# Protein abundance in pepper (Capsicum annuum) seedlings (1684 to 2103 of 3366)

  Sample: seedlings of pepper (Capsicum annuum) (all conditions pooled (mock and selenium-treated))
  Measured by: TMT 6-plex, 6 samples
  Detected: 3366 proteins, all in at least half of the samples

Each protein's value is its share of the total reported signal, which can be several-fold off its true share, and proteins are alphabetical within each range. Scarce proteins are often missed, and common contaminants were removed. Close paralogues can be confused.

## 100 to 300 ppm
gene,description
cpr1,NADPH--cytochrome P450 reductase
LCY1,"Lycopene beta cyclase, chloroplastic/chromoplastic"
ndhK,"NAD(P)H-quinone oxidoreductase subunit K, chloroplastic"
orf172,"50S ribosomal protein L2, chloroplastic"
orf25,ATP synthase protein MI25
POD,Peroxidase
psbA,Photosystem II protein D1
rpl33,"50S ribosomal protein L33, chloroplastic"
rps11,"30S ribosomal protein S11, chloroplastic"
rps15,"30S ribosomal protein S15, chloroplastic"
T459_00038,Protein HLB1
T459_00114,AAA+ ATPase domain-containing protein
T459_00335,Selenoprotein H
T459_00494,Phosphoribosylformylglycinamidine cyclo-ligase
T459_00618,Peroxisome biogenesis protein 19-1
T459_00678,Palmitoyl-protein thioesterase 1
T459_00695,Putative enoyl-CoA hydratase/isomerase YngF
T459_00721,Hyaluronan/mRNA-binding protein domain-containing protein
T459_00780,"Lon protease homolog 2, peroxisomal"
T459_00817,Pyruvate kinase
T459_01050,Uncharacterized protein
T459_01113,Pectin acetylesterase
T459_01362,"Protein-ribulosamine 3-kinase, chloroplastic"
T459_01532,Lipoxygenase
T459_01604,Callose synthase 1
T459_01669,Uncharacterized protein
T459_01679,DUF7755 domain-containing protein
T459_01856,Protein CLP1 homolog
T459_01927,SNF1-related protein kinase regulatory subunit gamma-1-like
T459_02091,DUF538 domain-containing protein
T459_02121,UspA domain-containing protein
T459_02157,Transcription factor Pur-alpha 1
T459_02190,Pyruvate kinase
T459_02199,"ADP,ATP carrier protein 1, mitochondrial"
T459_02356,Eukaryotic translation initiation factor 2 subunit 3
T459_02450,"Protein translocase subunit SecA, chloroplastic"
T459_02473,Cytochrome c oxidase subunit 5C
T459_02501,"Chaperonin-like RbcX protein 2, chloroplastic"
T459_02533,"Acetyl-coenzyme A carboxylase carboxyl transferase subunit beta, chloroplastic"
T459_02568,Alpha-N-acetylglucosaminidase
T459_02622,Alpha/beta hydrolase fold-3 domain-containing protein
T459_02635,Tubulin-specific chaperone A
T459_02737,Pre-mRNA-splicing factor ATP-dependent RNA helicase DHX15
T459_02763,"Hydroxymethylglutaryl-CoA lyase, mitochondrial"
T459_02840,NEDD8-activating enzyme E1 catalytic subunit
T459_03034,Serine/threonine-protein phosphatase
T459_03041,Beta-hexosaminidase
T459_03045,Bulb-type lectin domain-containing protein
T459_03062,Phosphoribosylaminoimidazole-succinocarboxamide synthase
T459_03086,"Putative 3-hydroxyisobutyrate dehydrogenase-like 2, mitochondrial"
T459_03167,Acyl carrier protein
T459_03169,"Protein TRIGALACTOSYLDIACYLGLYCEROL 4, chloroplastic"
T459_03177,Eukaryotic translation initiation factor 4G
T459_03224,Glycine--tRNA ligase alpha subunit
T459_03505,CoA carboxyltransferase N-terminal domain-containing protein
T459_03598,Phospholipase A1-II 3
T459_03753,"Putative plastid-lipid-associated protein 8, chloroplastic"
T459_03768,Putative gamma-glutamylcyclotransferase
T459_03887,S1 motif domain-containing protein
T459_03905,Calcium-dependent protein kinase 34
T459_03947,Protein FLX-like 2
T459_04100,Putative NAD(P)H dehydrogenase (Quinone) FQR1-like 2
T459_04456,3-hydroxyisobutyrate dehydrogenase
T459_04622,leucine--tRNA ligase
T459_04724,Ras GTPase-activating protein-binding protein 2-like
T459_04863,Uncharacterized protein
T459_04928,Glycine cleavage system H protein
T459_04939,Nuclear pore complex protein
T459_04950,Protein kinase domain-containing protein
T459_04995,AAA+ ATPase domain-containing protein
T459_05137,40S ribosomal protein S4
T459_05202,"3-oxoacyl-[acyl-carrier-protein] synthase I, chloroplastic"
T459_05416,non-specific serine/threonine protein kinase
T459_05486,Nicotinate phosphoribosyltransferase
T459_05590,Single-stranded DNA binding protein Ssb-like OB fold domain-containing protein
T459_05633,Monothiol glutaredoxin-S11
T459_05712,Uncharacterized protein
T459_05806,"External alternative NAD(P)H-ubiquinone oxidoreductase B1, mitochondrial"
T459_05957,Sucrose synthase
T459_05990,PPPDE domain-containing protein
T459_06203,Putative L-ascorbate peroxidase 3
T459_06210,26S proteasome non-ATPase regulatory subunit 4-like protein
T459_06314,U1 small nuclear ribonucleoprotein 70 kDa
T459_06395,Putative ubiquitin-conjugating enzyme E2 16
T459_06501,Ubiquitin receptor RAD23c
T459_06549,"Cytochrome c oxidase subunit 6a, mitochondrial"
T459_06551,"Cysteine desulfurase, mitochondrial"
T459_06597,Putative formamidase
T459_06811,"glucan endo-1,3-beta-D-glucosidase"
T459_06812,"glucan endo-1,3-beta-D-glucosidase"
T459_06816,Protein CROWDED NUCLEI 1
T459_06851,Peptide deformylase
T459_06854,Monodehydroascorbate reductase
T459_06900,CREG-like beta-barrel domain-containing protein
T459_06966,Aldose 1-epimerase
T459_07227,Acetyl-coenzyme A synthetase
T459_07268,Eukaryotic translation initiation factor 3 subunit H
T459_07592,NADH dehydrogenase [ubiquinone] 1 alpha subcomplex subunit 13
T459_07604,C2 domain-containing protein
T459_07607,Beta-amylase
T459_07662,Pre-mRNA-processing factor 19-like protein 1
T459_07708,Eukaryotic translation initiation factor 2 subunit alpha
T459_07844,1-aminocyclopropane-1-carboxylate oxidase-like protein 6
T459_07904,Glutathione S-transferase U9
T459_08131,2-hydroxyisoflavanone dehydratase
T459_08181,25.3 kDa vesicle transport protein
T459_08189,Putative phospholipid:diacylglycerol acyltransferase 2
T459_08295,Complex III subunit VI
T459_08310,Co-chaperone protein p23
T459_08954,"Protein ORANGE, chloroplastic"
T459_09145,BAG domain-containing protein
T459_09175,21 kDa protein
T459_09282,ABC transporter B family member 28
T459_09401,C2 domain-containing protein
T459_09406,rRNA 2-O-methyltransferase fibrillarin
T459_09421,Protein-L-isoaspartate O-methyltransferase
T459_09525,Pyruvate kinase
T459_09672,Cytochrome b5
T459_09748,SAM domain-containing protein
T459_09767,D-xylose-proton symporter-like 2
T459_09840,"Protein BOLA4, chloroplastic/mitochondrial"
T459_09943,Sucrose synthase
T459_09971,Beta-galactosidase 3
T459_09991,"Gamma carbonic anhydrase-like 2, mitochondrial"
T459_10028,Protein kinase domain-containing protein
T459_10084,Protein SSUH2 homolog
T459_10155,Vacuolar protein sorting-associated protein 29
T459_10165,Rhodanese-like/PpiC domain-containing protein 12
T459_10281,Uncharacterized protein
T459_10314,CYTH domain-containing protein
T459_10327,Enolase
T459_10339,COBRA-like protein
T459_10379,Heparanase-like protein 1
T459_10435,Uncharacterized protein
T459_10458,"Malate dehydrogenase, chloroplastic"
T459_10632,"Ribulose bisphosphate carboxylase/oxygenase activase, chloroplastic"
T459_10634,4-coumarate--CoA ligase 1
T459_10643,"Chaperone protein ClpD, chloroplastic"
T459_10673,Protein BONZAI 1
T459_10750,Guanine nucleotide-binding protein subunit beta-like protein
T459_10763,Uncharacterized protein
T459_10816,Protein ASPARTIC PROTEASE IN GUARD CELL 1
T459_10883,Nuclear pore complex protein NUP50A
T459_10903,K Homology domain-containing protein
T459_10947,Uncharacterized protein
T459_11035,Phosphotransferase
T459_11587,Putative serine protease EDA2
T459_11679,"Red chlorophyll catabolite reductase, chloroplastic"
T459_11702,Eukaryotic translation initiation factor 5
T459_11707,Protein-lysine N-methyltransferase T459_11707
T459_11876,"PsbP domain-containing protein 4, chloroplastic"
T459_12301,Peripheral subunit-binding (PSBD) domain-containing protein
T459_12305,Thioredoxin domain-containing protein
T459_12402,ubiquitinyl hydrolase 1
T459_12467,Peroxidase
T459_12475,Xanthoxin dehydrogenase
T459_12490,Putative signal peptidase complex subunit 2
T459_12552,Protein kinase domain-containing protein
T459_12699,Phospho-2-dehydro-3-deoxyheptonate aldolase
T459_12717,Histone H3
T459_12830,rhamnogalacturonan endolyase
T459_12854,Phosphoglycerate mutase-like protein 2
T459_13043,MAF1
T459_13174,30S ribosomal protein S9
T459_13287,Proteasome subunit alpha type
T459_13312,Xylem cysteine proteinase 1
T459_13322,Cysteine proteinase RD19a
T459_13355,DUF4005 domain-containing protein
T459_13356,Protein RCC2 homolog
T459_13401,DUF668 domain-containing protein
T459_13415,Prostaglandin E synthase 2
T459_13428,protein-disulfide reductase
T459_13460,Ubiquitin-like domain-containing protein
T459_13500,DUF3456 domain-containing protein
T459_13531,"Calvin cycle protein CP12-3, chloroplastic"
T459_13666,Phosphoglycolate phosphatase 2
T459_13691,Calcium-transporting ATPase
T459_13872,Uncharacterized protein
T459_14061,Uncharacterized protein
T459_14163,"FAD synthetase 2, chloroplastic"
T459_14214,"Pyruvate dehydrogenase E1 component subunit beta-3, chloroplastic"
T459_14283,Plant UBX domain-containing protein 7
T459_14400,Putative splicing factor 3A subunit 1
T459_14452,Uncharacterized protein
T459_14457,"Pyruvate dehydrogenase E1 component subunit alpha-2, mitochondrial"
T459_14463,Protein SUPPRESSOR OF GENE SILENCING 3
T459_14616,Pyridoxine/pyridoxamine 5-phosphate oxidase 2
T459_14664,4-hydroxyphenylpyruvate dioxygenase
T459_14671,Caltractin
T459_14690,VHS domain-containing protein
T459_14719,Uncharacterized protein
T459_14742,Ferrochelatase
T459_15190,"Dihydrolipoyl dehydrogenase 2, chloroplastic"
T459_15217,ABC-2 type transporter transmembrane domain-containing protein
T459_15247,Putative receptor-like protein kinase
T459_15320,Dihydroxy-acid dehydratase
T459_15356,UTP--glucose-1-phosphate uridylyltransferase
T459_15365,Cysteine proteinase inhibitor
T459_15466,UDP-glucuronic acid decarboxylase 6
T459_15544,"Flavin mononucleotide hydrolase 1, chloroplatic"
T459_15549,Isopentenyl-diphosphate Delta-isomerase II
T459_15660,Importin subunit alpha
T459_16146,"Outer envelope pore protein 16, chloroplastic"
T459_16242,Beta-glucosidase BoGH3B-like
T459_16349,Putative ATP-dependent transporter ycf16
T459_16406,Tubulin beta chain
T459_16435,DEAD-box ATP-dependent RNA helicase 15
T459_16437,Probable quinone oxidoreductase
T459_16555,Asparagine synthetase [glutamine-hydrolyzing]
T459_16714,Zeta toxin domain-containing protein
T459_16730,Importin subunit beta-1
T459_16959,Ubiquitin carboxyl-terminal hydrolase
T459_17012,TLDc domain-containing protein
T459_17034,Putative steroid-binding protein 3
T459_17202,Putative alkaline/neutral invertase B
T459_17311,Glutathione S-transferase
T459_17493,"Cytochrome c1-1, heme protein, mitochondrial"
T459_17524,Triphosphate tunel metalloenzyme 3
T459_17588,Uncharacterized protein
T459_17736,Plasma membrane ATPase 1
T459_17780,60S ribosomal protein L17-1
T459_17866,Serine/threonine-protein phosphatase
T459_17953,IAA-amino acid hydrolase ILR1-like 4
T459_18135,"RuBisCO large subunit-binding protein subunit alpha, chloroplastic"
T459_18215,Exocyst subunit Exo70 family protein
T459_18282,Serine/threonine-protein phosphatase
T459_18476,Structural maintenance of chromosomes protein
T459_18511,40S ribosomal protein S24
T459_18521,Protein transport protein Sec24-like CEF
T459_18568,DUF952 domain-containing protein
T459_18588,Protein TRANSPORT INHIBITOR RESPONSE 1
T459_18711,FGGY carbohydrate kinase domain-containing protein
T459_18733,Uncharacterized protein
T459_18775,Knottins-like domain-containing protein
T459_18822,Eukaryotic translation initiation factor isoform 4G-1
T459_18914,Synaptobrevin-like protein YKT6
T459_18993,UBA domain-containing protein
T459_19249,Mitochondrial outer membrane protein porin 4
T459_19362,Mitochondrial import receptor subunit TOM7-1
T459_19372,Eukaryotic translation initiation factor 3 subunit K
T459_19649,"Isoamylase 3, chloroplastic"
T459_19756,Mitochondrial ATP synthase subunit G protein
T459_19930,L-ascorbate oxidase-like protein
T459_20143,Pre-mRNA-processing factor 6
T459_20174,Callose synthase 12
T459_20368,SHSP domain-containing protein
T459_20485,Heme-binding protein 2-like
T459_20559,Polynucleotide 3-phosphatase ZDP
T459_20575,Ethylene-responsive proteinase inhibitor 1
T459_20698,Ferredoxin-like protein
T459_20771,Ubiquitin thioesterase OTU1
T459_20857,Fimbrin-3
T459_20860,Glycerophosphodiester phosphodiesterase GDPDL4
T459_20953,Annexin
T459_20955,Uridine kinase
T459_20975,Proteasome activator subunit 4
T459_20976,Proteasome activator subunit 4
T459_20985,"Photosystem I reaction center subunit V, chloroplastic"
T459_21060,Obg-like ATPase 1
T459_21174,"Protein SLOW GREEN 1, chloroplastic"
T459_21458,PITH domain-containing protein
T459_21688,Peptidase S9 prolyl oligopeptidase catalytic domain-containing protein
T459_21752,(+)-neomenthol dehydrogenase
T459_21812,Glycerol-3-phosphate 2-O-acyltransferase 4
T459_21902,Non-specific lipid-transfer protein
T459_22020,Peptidase A1 domain-containing protein
T459_22033,Cytochrome b5
T459_22096,Protein unc-13 homolog
T459_22257,Rubredoxin 4
T459_22310,"Putative 4-hydroxy-tetrahydrodipicolinate reductase 1, chloroplastic"
T459_22436,Peptidyl-prolyl cis-trans isomerase
T459_22463,"Heterodimeric geranylgeranyl pyrophosphate synthase small subunit, chloroplastic"
T459_22569,Uncharacterized protein
T459_22669,Aquaporin PIP2-1
T459_22750,Pathogenesis-related protein 1
T459_22765,40S ribosomal protein S23
T459_22857,Soluble inorganic pyrophosphatase 4
T459_23085,Putative glutathione S-transferase
T459_23096,Putative glutathione S-transferase
T459_23220,"30S ribosomal protein S31, chloroplastic"
T459_23289,Sorting nexin 2A
T459_23302,Ubiquitin carboxyl-terminal hydrolase
T459_23393,DUF3700 domain-containing protein
T459_23467,Endoplasmic reticulum transmembrane protein
T459_23607,"NADH dehydrogenase [ubiquinone] 1 alpha subcomplex subunit 9, mitochondrial"
T459_23763,"Multiple organellar RNA editing factor 8, chloroplastic/mitochondrial"
T459_23782,AtTam37 zinc finger domain-containing protein
T459_23786,OTU domain-containing protein
T459_24031,"Chlorophyll a-b binding protein, chloroplastic"
T459_24617,Nuclear cap-binding protein subunit 1
T459_24631,4-hydroxy-4-methyl-2-oxoglutarate aldolase
T459_24649,DNA damage-inducible protein 1
T459_24836,Methyltransferase domain-containing protein
T459_24962,PLAT domain-containing protein
T459_25245,Aquaporin PIP2-2
T459_25551,Lon proteolytic domain-containing protein
T459_25605,"Ferredoxin--nitrite reductase, chloroplastic"
T459_25682,Heat shock cognate 70 kDa protein 2-like
T459_25683,THO complex subunit 4A
T459_25753,Amidase 1
T459_25765,12-oxophytodienoate reductase 1
T459_25906,Alkyl transferase
T459_25957,Oxysterol-binding protein-related protein 3C
T459_25981,Syntaxin-72
T459_26101,GS catalytic domain-containing protein
T459_26167,Uncharacterized protein
T459_26172,Cell division protein FtsZ
T459_26326,NB-ARC domain-containing protein
T459_26346,t-SNARE coiled-coil homology domain-containing protein
T459_26361,NADH-cytochrome b5 reductase
T459_26378,Peptidylprolyl isomerase
T459_26398,Proteasome subunit alpha type
T459_26402,Splicing factor 3B subunit 1
T459_26413,Bifunctional protein FolD 2
T459_26416,Tubulin beta chain
T459_26464,Zinc finger CCCH domain-containing protein 14
T459_26470,Protein QUIRKY
T459_26556,Protein STRICTOSIDINE SYNTHASE-LIKE 10
T459_26629,"Outer envelope pore protein 16-3, chloroplastic/mitochondrial"
T459_26814,Metallo-beta-lactamase domain-containing protein
T459_26856,Late blight resistance protein homolog R1A-10
T459_26900,Methionine aminopeptidase
T459_26953,Amine oxidase domain-containing protein
T459_26961,HD domain-containing protein 2
T459_26976,Protein decapping 5
T459_27128,"Fructokinase-like 2, chloroplastic"
T459_27198,Uncharacterized protein
T459_27249,non-specific serine/threonine protein kinase
T459_27294,60S ribosomal protein L34
T459_27399,2-oxoadipate dioxygenase/decarboxylase
T459_27672,Single-stranded DNA binding protein Ssb-like OB fold domain-containing protein
T459_27864,"Putative plastid-lipid-associated protein 4, chloroplastic"
T459_27985,Protein phosphatase methylesterase 1
T459_28157,"Protein RETICULATA-RELATED 4, chloroplastic-like"
T459_28171,Osmotin-like protein
T459_28322,"Putative trans-2-enoyl-CoA reductase, mitochondrial"
T459_28423,Beta-glucosidase BoGH3B-like
T459_28443,Indole-3-acetaldehyde oxidase
T459_28459,Ubiquitin carboxyl-terminal hydrolase 13
T459_28776,Protein disulfide-isomerase
T459_28942,Protein disulfide-isomerase 5-1
T459_28990,"2-oxoisovalerate dehydrogenase subunit alpha 1, mitochondrial"
T459_29028,"Pentatricopeptide repeat-containing protein, chloroplastic"
T459_29077,Tropinone reductase-like 3
T459_29134,HMG-Y-related protein A
T459_29137,THO complex subunit 4D
T459_29363,Peroxidase
T459_29401,Zinc finger CCCH domain-containing protein 33
T459_29423,Mitochondrial proton/calcium exchanger protein
T459_29424,"Acetolactate synthase small subunit 1, chloroplastic"
T459_29619,Acyl-CoA-binding domain-containing protein
T459_29628,"Phosphoglucan phosphatase DSP4, chloroplastic"
T459_29703,diphosphomevalonate decarboxylase
T459_29748,DUF6817 domain-containing protein
T459_29763,DnaJ protein-like protein 2
T459_29844,Peptidyl-prolyl cis-trans isomerase
T459_29945,Aminotransferase class V domain-containing protein
T459_30052,D-ribulose kinase
T459_30060,RRM domain-containing protein
T459_30068,Golgi apparatus membrane protein TVP15
T459_30097,NADH dehydrogenase [ubiquinone] iron-sulfur protein 2
T459_30171,Peptide chain release factor 2
T459_30218,NADH dehydrogenase [ubiquinone] 1 beta subcomplex subunit 10-A
T459_30253,Inositol-3-phosphate synthase
T459_30259,Bifunctional aspartate aminotransferase and glutamate/aspartate-prephenate aminotransferase
T459_30335,"Alanine--glyoxylate aminotransferase 2-like protein 1, mitochondrial"
T459_30520,Peptidase M41 domain-containing protein
T459_30531,Malonate--CoA ligase
T459_30682,"Glucan endo-1,3-beta-glucosidase 10"
T459_30692,V-type proton ATPase catalytic subunit A
T459_30838,Phytaspase
T459_31091,Localized to the inner membrane of the chloroplast
T459_31113,Alcohol dehydrogenase-like 7
T459_31145,40S ribosomal protein S6
T459_31175,Pathogenesis-related protein STH-21
T459_31198,Vacuolar protein sorting-associated protein 20-like protein 2
T459_31210,40S ribosomal protein S10
T459_31276,"Histidine biosynthesis bifunctional protein hisIE, chloroplastic"
T459_31277,UBA domain-containing protein
T459_31374,Eukaryotic translation initiation factor 2 subunit 3
T459_31403,Carboxypeptidase
T459_31417,Pto kinase interactor 1
T459_31444,5'-nucleotidase domain-containing protein 4
T459_31482,3-oxoacyl-[acyl-carrier-protein] reductase FabG-like
T459_31486,"Omega-6 fatty acid desaturase, endoplasmic reticulum"
T459_31794,tyrosine--tRNA ligase
T459_31988,Peptidyl-prolyl cis-trans isomerase FKBP12
T459_32014,Nitronate monooxygenase
T459_32024,protein-serine/threonine phosphatase
T459_32054,Somatic embryogenesis receptor kinase 1
T459_32087,EF-hand domain-containing protein
T459_32129,Subtilisin-like protease SBT1.6
T459_32170,Transportin-1
T459_32204,TIP41-like protein
T459_32233,BTB/POZ domain-containing protein NPY3
T459_32409,"Thiamine biosynthetic bifunctional enzyme TH1, chloroplastic"
T459_32629,Dolichyl-diphosphooligosaccharide--protein glycosyltransferase subunit STT3
T459_32695,"Histone-lysine N-methyltransferase, H3 lysine-9 specific SUVH1"
T459_32712,Replication factor C subunit 3
T459_32731,60S ribosomal protein L21-2
T459_32758,40S ribosomal protein S5
T459_32933,Subtilisin-like protease SBT1.9
T459_33012,Alpha/beta hydrolase fold-3 domain-containing protein
T459_33208,U5 small nuclear ribonucleoprotein kDa helicase
T459_33246,Trafficking protein particle complex subunit
T459_33357,"Putative acyl-activating enzyme 16, chloroplastic"
T459_33439,Putative GDP-L-fucose synthase 2
T459_33501,Cathepsin B
T459_33522,C2 domain-containing protein
T459_33944,Putative leucine-rich repeat receptor-like protein kinase
T459_33965,Nectarin-1
T459_34249,"Putative plastid-lipid-associated protein 4, chloroplastic"
T459_34255,"Protein RETICULATA-RELATED 1, chloroplastic"
T459_34417,"Glutamate--tRNA ligase, chloroplastic/mitochondrial"
T459_34734,Putative mannitol dehydrogenase
T459_34869,Biotin carboxyl carrier protein of acetyl-CoA carboxylase
T459_34870,"Thioredoxin F-type, chloroplastic"
T459_34936,Aspartic proteinase Asp1
T459_35039,Peptidylprolyl isomerase
TinI,TMV-induced protein I